== Bordetella pertussis gpsA, Glycerol-3-phosphate dehydrogenase [NAD(P)+] [Q7VS47] ==

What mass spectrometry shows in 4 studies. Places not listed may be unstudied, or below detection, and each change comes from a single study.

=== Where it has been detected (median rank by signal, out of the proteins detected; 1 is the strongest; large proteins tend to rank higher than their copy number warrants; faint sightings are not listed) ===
- cultured cells  no. 520 of 1500 (3 studies, 520 to 990)

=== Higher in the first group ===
- hfq deletion vs wild type, both in iron-replete medium [Bordetella pertussis Tohama I cultured in Steiner-Scholte medium]: quantified only in hfq mutant iron-replete (n=4)
- iron-depleted vs iron-replete medium, wild type [Bordetella pertussis Tohama I cultured in Steiner-Scholte medium]: quantified only in WT iron-depleted (n=4)

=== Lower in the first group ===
- hfq deletion vs wild type, both in iron-depleted medium [Bordetella pertussis Tohama I cultured in Steiner-Scholte medium]: quantified only in WT iron-depleted (n=4)
- iron-depleted vs iron-replete medium, hfq mutant [Bordetella pertussis Tohama I cultured in Steiner-Scholte medium]: quantified only in hfq mutant iron-replete (n=4)